Secreted proteins of Galdieria sulphuraria grown on glucose [1-237 of 949]

Galdieria sulphuraria is an acid- and heat-loving red microalga that can grow heterotrophically on many sugars. Here the culture supernatant of strain SAG 108.79 grown on glucose was collected in exponential phase, on day 3, then concentrated by freeze-drying and analysed as its extracellular proteome.

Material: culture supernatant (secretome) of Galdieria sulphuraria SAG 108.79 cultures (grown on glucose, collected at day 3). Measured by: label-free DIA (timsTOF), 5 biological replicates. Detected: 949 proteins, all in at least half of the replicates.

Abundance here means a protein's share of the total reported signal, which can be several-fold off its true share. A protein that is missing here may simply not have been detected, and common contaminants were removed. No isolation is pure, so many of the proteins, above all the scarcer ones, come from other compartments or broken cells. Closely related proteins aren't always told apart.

1. Gasu_29970, Purple acid phosphatase	250000 ppm
2. Gasu_56160, Acid phosphatase	91000 ppm
3. Gasu_43490, Purple acid phosphatase	66000 ppm
4. Prx03, Peroxidase	65000 ppm
5. Gasu_34310, Uncharacterized protein	50000 ppm
6. Gasu_36530, Histone H2A	44000 ppm
7. Gasu_06690, Acid phosphatase	34000 ppm
8. Gasu_01190, Protein disulfide isomerase	21000 ppm
9. Prx04, Peroxidase	17000 ppm
10. Gasu_58040, Ubiquitin	11000 ppm
11. Gasu_36550, Histone H4	8200 ppm
12. Gasu_26210, 60S ribosomal protein L23e	8200 ppm
13. Gasu_36540, Histone H2B	8100 ppm
14. Gasu_54390, Acid phosphatase	7400 ppm
15. Gasu_13580, Thioredoxin	7400 ppm
16. Gasu_46440, VanW family protein	7200 ppm
17. Gasu_04500, Tyrosine aminotransferase	7000 ppm
18. Gasu_07620, 60S ribosomal protein L35	7000 ppm
19. Gasu_59640, Histone H3	6200 ppm
20. Gasu_23540, MFS transporter, PHS family, inorganic phosphate transporter	4800 ppm
21. Gasu_19840, Elongation factor 1-alpha	4800 ppm
22. Gasu_11980, protein disulfide-isomerase	4400 ppm
23. cpcA, C-phycocyanin alpha chain	4100 ppm
24. Gasu_30690, Peptidyl-prolyl cis-trans isomerase	3900 ppm
25. Gasu_04650, Glyceraldehyde-3-phosphate dehydrogenase	3600 ppm
26. Gasu_19110, Large ribosomal subunit protein eL34	3500 ppm
27. Gasu_17030, Molecular chaperone DnaK	3400 ppm
28. Gasu_17630, Actin	3300 ppm
29. Gasu_18730, Small ribosomal subunit protein eS1	3300 ppm
30. Gasu_64770, 60S ribosomal protein L28e	3200 ppm
31. Gasu_18640, Calnexin	3100 ppm
32. Gasu_17280, L-dopachrome isomerase	3000 ppm
33. Gasu_10420, MFS transporter, PHS family, inorganic phosphate transporter	3000 ppm
34. Gasu_36070, Chaperonin GroES	2900 ppm
35. Gasu_49780, Nucleic acid binding protein	2800 ppm
36. Gasu_11400, Glutathione-independent formaldehyde dehydrogenase	2700 ppm
37. Gasu_49630, 40S ribosomal protein S27Ae	2600 ppm
38. Gasu_19660, 60S ribosomal protein L7a	2600 ppm
39. Gasu_35280, 40S ribosomal protein S25	2500 ppm
40. Gasu_25940, Cell division control protein 42	2500 ppm
41. Gasu_13730, Uncharacterized protein	2400 ppm
42. Gasu_16120, Molecular chaperone DnaK	2400 ppm
43. Gasu_34490, 50S ribosomal protein L2, chloroplastic	2400 ppm
44. Gasu_02360, Beta-Ig-H3/fasciclin	2300 ppm
45. Gasu_37140, thioredoxin-dependent peroxiredoxin	2300 ppm
46. Gasu_04200, ATP synthase subunit alpha	2100 ppm
47. Gasu_23030, Histone H1	2000 ppm
48. Gasu_01330, 60S ribosomal protein L27Ae	1900 ppm
49. Gasu_01050, Fructose-bisphosphate aldolase	1900 ppm
50. Gasu_43860, 60S ribosomal protein L35Ae isoform 1	1700 ppm
51. Gasu_40420, Acyl carrier protein	1700 ppm
52. Gasu_59660, Histone H2B	1600 ppm
53. Gasu_25520, glucan 1,4-alpha-glucosidase	1600 ppm
54. Gasu_14390, Cytochrome c oxidase subunit	1600 ppm
55. Gasu_34920, 5-methyltetrahydropteroyltriglutamate--homocysteine S-methyltransferase	1500 ppm
56. Gasu_54530, 40S ribosomal protein S1e	1500 ppm
57. Gasu_63250, Histone H2B	1500 ppm
58. Gasu_25530, glucan 1,4-alpha-glucosidase	1500 ppm
59. Gasu_59270, Trp repressor binding protein	1400 ppm
60. Gasu_48260, Peroxiredoxin (Alkyl hydroperoxide reductase subunit C)	1400 ppm
61. Gasu_00670, NADH dehydrogenase (Ubiquinone) 1 alpha subcomplex 8 isoform 2	1300 ppm
62. Gasu_58900, Rab family, other	1300 ppm
63. Gasu_35840, N-carbamoyl-L-amino-acid hydrolase	1200 ppm
64. Gasu_49690, 60S ribosomal protein L44e	1200 ppm
65. Gasu_15240, Light-harvesting complex protein	1200 ppm
66. Gasu_24930, Cytochrome c oxidase subunit Vb	1200 ppm
67. Gasu_50890, Ribosomal protein L37	1200 ppm
68. Gasu_21490, phosphopyruvate hydratase	1200 ppm
69. Gasu_16250, Nucleoside diphosphate kinase	1200 ppm
70. Gasu_47930, Polyadenylate-binding protein	1200 ppm
71. Gasu_50880, Elongation factor EF-2	1100 ppm
72. Gasu_37250, 60S ribosomal protein L38e	1100 ppm
73. Gasu_09390, Aspartyl protease	1100 ppm
74. Gasu_07700, Putative acetate transporter	1100 ppm
75. Apx02, Ascorbate peroxidase	1100 ppm
76. Gasu_29070, Superoxide dismutase	1100 ppm
77. Gasu_44670, C2 domain-containing protein	1100 ppm
78. Gasu_34200, Formate dehydrogenase	1000 ppm
79. Gasu_11790, Uncharacterized protein	1000 ppm
80. Gasu_15130, Importin subunit alpha	1000 ppm
81. Gasu_34220, 40S ribosomal protein S6	1000 ppm
82. Gasu_44960, Tyrosinase	970 ppm
83. Gasu_13830, Glycine-rich RNA binding protein isoform 1	970 ppm
84. Gasu_30740, GTP-binding nuclear protein	950 ppm
85. Gasu_30700, vesicle-fusing ATPase	940 ppm
86. Gasu_11120, Succinate--CoA ligase	940 ppm
87. Gasu_06340, Vesicle-associated membrane protein 7	910 ppm
88. Gasu_32950, Carboxymethylenebutenolidase	900 ppm
89. Gasu_32120, Uncharacterized protein	890 ppm
90. Gasu_35930, Mitochondrial carrier, phosphate carrier	890 ppm
91. Gasu_29510, 60S ribosomal protein L31e	880 ppm
92. Gasu_40720, Cytochrome c-553	870 ppm
93. Gasu_13470, 40S ribosomal protein S14e	870 ppm
94. Gasu_53580, 40S ribosomal protein S24	870 ppm
95. Gasu_25440, 60S ribosomal protein L7e	860 ppm
96. Gasu_11670, Vesicle-associated membrane protein 7	860 ppm
97. Gasu_59680, Cofilin /actin depolymerizing factor	850 ppm
98. Gasu_39740, Ribosomal protein L19	840 ppm
99. Gasu_37110, 60S ribosomal protein L12e	830 ppm
100. Gasu_45710, ADP/ATP translocase	830 ppm
101. Gasu_55950, 50S ribosomal protein L3, chloroplastic	820 ppm
102. Gasu_24530, G2/mitotic-specific cyclin 1/2	810 ppm
103. Gasu_08090, 60S ribosomal protein L13A	810 ppm
104. Gasu_24500, Mitochondrial import inner membrane translocase subunit	790 ppm
105. Gasu_04290, Gamma-glutamyltranspeptidase isoform 1	790 ppm
106. Gasu_52020, 40S ribosomal protein S16e	780 ppm
107. Gasu_49770, Nascent polypeptide-associated complex subunit alpha	780 ppm
108. Gasu_57450, ADP-ribosylation factor	770 ppm
109. Gasu_35130, 60S ribosomal protein L13e	750 ppm
110. Gasu_17480, Oxidoreductase, zinc-binding dehydrogenase family protein	740 ppm
111. Gasu_17370, Eukaryotic translation initiation factor 5A	740 ppm
112. psbO, Chloroplast photosystem II 33 kDa	740 ppm
113. Gasu_56200, 40S ribosomal protein S21	740 ppm
114. Gasu_05550, Glucosidase II subunit alpha	730 ppm
115. Gasu_00280, 60S ribosomal protein L32	720 ppm
116. Gasu_20930, 40S ribosomal protein S19e	710 ppm
117. Gasu_19070, Glycine--tRNA ligase	690 ppm
118. Gasu_65170, Uncharacterized protein	690 ppm
119. Gasu_60520, Ubiquitin-conjugating enzyme E2	680 ppm
120. Gasu_34860, Probable ATP-dependent transporter ycf16	680 ppm
121. Gasu_61400, 40S ribosomal protein S11e	680 ppm
122. Gasu_07910, Adenosylhomocysteinase	670 ppm
123. Gasu_12870, Chaperonin GroEL	670 ppm
124. Gasu_49680, Clathrin light chain	660 ppm
125. Gasu_05470, Pyridine nucleotide-disulfide oxidoreductase	650 ppm
126. Gasu_00540, Malate dehydrogenase	640 ppm
127. Gasu_24570, Voltage-dependent anion channel, MPP family	620 ppm
128. psbU, Photosystem II 12 kDa extrinsic protein	620 ppm
129. Gasu_30630, C2 domain-containing protein	590 ppm
130. Gasu_57820, S-adenosylmethionine synthase	590 ppm
131. Gasu_38910, rRNA 2'-O-methyltransferase fibrillarin	590 ppm
132. Gasu_43590, CobQ/CobB/MinD/ParA nucleotide binding domain-containing protein	560 ppm
133. tsf, Elongation factor Ts, chloroplastic	550 ppm
134. Gasu_04220, NTF2-related export protein	550 ppm
135. Gasu_01460, F6I1.3 protein	540 ppm
136. Gasu_16370, 40S ribosomal protein S18	530 ppm
137. Gasu_51580, 60S ribosomal protein L36	520 ppm
138. Gasu_51920, Sedoheptulose-1,7-bisphosphatase, chloroplastic	520 ppm
139. Gasu_54440, Beta-Ig-H3/fasciclin	510 ppm
140. Gasu_14740, Carbonyl reductase (NADPH)	510 ppm
141. apcA, Allophycocyanin alpha chain	500 ppm
142. Gasu_13870, fructose-bisphosphatase	500 ppm
143. Gasu_32580, MFS transporter, SP family, sugar:H+ symporter	480 ppm
144. Gasu_46480, 60S ribosomal protein L18e	480 ppm
145. Gasu_34520, Phosphoglycerate kinase	480 ppm
146. Gasu_09280, D-arabinitol 2-dehydrogenase [ribulose-forming]	480 ppm
147. Gasu_54810, GDP-D-mannose-3',5'-epimerase	480 ppm
148. Gasu_44970, glutathione transferase	470 ppm
149. Gasu_33650, Phycobilisome linker polypeptide	470 ppm
150. Gasu_47950, Charged multivesicular body protein 2A	470 ppm
151. Gasu_29040, 60S ribosomal protein L21e	460 ppm
152. Gasu_42960, RRM domain-containing protein	460 ppm
153. Gasu_63700, Fructose-bisphosphate aldolase	460 ppm
154. Gasu_42080, Regulator of Vps4 activity in the MVB pathway protein	450 ppm
155. Gasu_08600, Nascent polypeptide-associated complex subunit beta	450 ppm
156. Gasu_11810, Rab family, other	440 ppm
157. Gasu_35040, peptidylprolyl isomerase	440 ppm
158. Gasu_16900, Proteasome subunit alpha type	440 ppm
159. Gasu_44710, ATP-dependent HslUV protease ATP-binding subunit HslU	430 ppm
160. Gasu_55210, BAR domain-containing protein	430 ppm
161. Gasu_23230, Dynamin GTPase	430 ppm
162. Gasu_44190, Uncharacterized protein	420 ppm
163. Gasu_06950, 30S ribosomal protein S5, chloroplastic	420 ppm
164. Gasu_31510, Band 7 family protein isoform 1	420 ppm
165. Gasu_52940, Syntaxin 1B/2/3 isoform 1	420 ppm
166. Gasu_50230, Rab family, other	420 ppm
167. Gasu_24150, UBX domain-containing protein 1	420 ppm
168. Gasu_17300, Maleylacetoacetate isomerase	410 ppm
169. Gasu_59670, Eukaryotic translation initiation factor 3 subunit G	410 ppm
170. dnaK, Chaperone protein DnaK	410 ppm
171. Gasu_52570, 40S ribosomal protein S13e	400 ppm
172. Gasu_10240, CUE domain-containing protein	400 ppm
173. Gasu_47560, ATP synthase subunit beta	400 ppm
174. Gasu_24420, Aconitate hydratase, mitochondrial	400 ppm
175. Gasu_38270, 14-3-3 protein-like protein	400 ppm
176. Gasu_57270, Ribosomal protein L15	390 ppm
177. cpcB, C-phycocyanin beta chain	390 ppm
178. Prx01, Peroxidase	390 ppm
179. Gasu_41710, AAA-type ATPase	390 ppm
180. Gasu_52340, NmrA-like family domain-containing protein 1	390 ppm
181. Gasu_36220, ADP-ribosylation factor	390 ppm
182. rbcL, Ribulose bisphosphate carboxylase large chain	390 ppm
183. Gasu_51530, Molecular chaperone DnaK	390 ppm
184. Gasu_62940, 40S ribosomal protein S8	390 ppm
185. Gasu_38420, Tubulin--tyrosine ligase	390 ppm
186. Gasu_29500, Ribosomal protein	390 ppm
187. Gasu_07710, MARVEL domain-containing protein	380 ppm
188. Gasu_47200, T-complex protein 1 subunit gamma	380 ppm
189. Gasu_13040, Protein tyrosine phosphatase	380 ppm
190. Gasu_53700, Carbonic anhydrase	370 ppm
191. Gasu_40330, Small ribosomal subunit protein uS11c	370 ppm
192. Gasu_31740, Mitochondrial import inner membrane translocase subunit	370 ppm
193. Gasu_44110, Cytochrome c oxidase subunit XVII assembly protein	370 ppm
194. Gasu_26260, LL-diaminopimelate aminotransferase	360 ppm
195. Gasu_03170, Probable glycerol kinase	360 ppm
196. Gasu_30090, T-complex protein 1 subunit delta	360 ppm
197. rbcS, Ribulose bisphosphate carboxylase small subunit	360 ppm
198. Gasu_35620, Proliferating cell nuclear antigen	360 ppm
199. rps12, Small ribosomal subunit protein uS12c	360 ppm
200. Gasu_23880, Peptide chain release factor eRF subunit 2	360 ppm
201. Gasu_35850, 14-3-3 protein-like protein	350 ppm
202. Gasu_45860, Uncharacterized protein	350 ppm
203. Gasu_42430, Cyclase family protein	350 ppm
204. apcB, Allophycocyanin beta chain	350 ppm
205. Gasu_04360, RNA helicase	350 ppm
206. Gasu_36510, 40S ribosomal protein S3	350 ppm
207. Gasu_01140, Uncharacterized protein	350 ppm
208. Gasu_25800, Serine hydroxymethyltransferase	340 ppm
209. Gasu_46430, Calmodulin isoform 1	340 ppm
210. Gasu_13800, Tubulin beta chain	340 ppm
211. Gasu_55050, Glucose-6-phosphate isomerase	340 ppm
212. Gasu_56560, Ubiquitin-conjugating enzyme E2 variant	330 ppm
213. Gasu_50850, Nuclear transport factor 2 (NTF2) family protein / RNA recognition motif (RRM)-containing protein	330 ppm
214. Gasu_00860, UTP--glucose-1-phosphate uridylyltransferase	330 ppm
215. Gasu_22120, Succinate--CoA ligase	320 ppm
216. Gasu_28660, Mitochondrial ribosomal protein L27	320 ppm
217. cp12, Small chloroplast protein	320 ppm
218. Gasu_28490, Hexosyltransferase	310 ppm
219. Gasu_28280, NADH dehydrogenase [ubiquinone] 1 beta subcomplex subunit 7	310 ppm
220. Gasu_25470, Myo-inositol 2-dehydrogenase	310 ppm
221. Gasu_51600, Protein phosphatase 2 (Formerly 2A), regulatory subunit B	310 ppm
222. Gasu_55260, Phosphatidylethanolamine-binding family protein	300 ppm
223. Gasu_28750, RNA recognition motif (RRM)-containing protein	300 ppm
224. Gasu_04600, monodehydroascorbate reductase (NADH)	300 ppm
225. Gasu_08170, phosphoglucomutase (alpha-D-glucose-1,6-bisphosphate-dependent)	300 ppm
226. Gasu_19930, Uncharacterized protein	290 ppm
227. Gasu_32370, Vesicle transport V-snare protein	290 ppm
228. Gasu_01790, Long-chain-fatty-acid--CoA ligase	290 ppm
229. Gasu_10150, Emp24/gp25L/p24 family protein	290 ppm
230. Gasu_21340, T-complex protein 1 subunit alpha	290 ppm
231. Gasu_23160, Peroxiredoxin (Alkyl hydroperoxide reductase subunit C)	290 ppm
232. c501_101305g3.t1, BAR protein	290 ppm
233. Gasu_48890, BZIP domain-containing protein	290 ppm
234. Gasu_30070, Uncharacterized protein	280 ppm
235. Gasu_00840, NADP-dependent glyceraldehyde-3-phosphate dehydrogenase	280 ppm
236. Gasu_15740, H(+)-exporting diphosphatase	280 ppm
237. Gasu_24750, Cysteine synthase	280 ppm

Purple acid phosphatases and other acid phosphatases lead the list, which fits enzymes secreted to release phosphate from organic compounds in the acidic medium. Histones, ribosomal proteins, ATP synthase and chaperones are also present, so part of the supernatant protein likely comes from lysed or leaky cells rather than true secretion.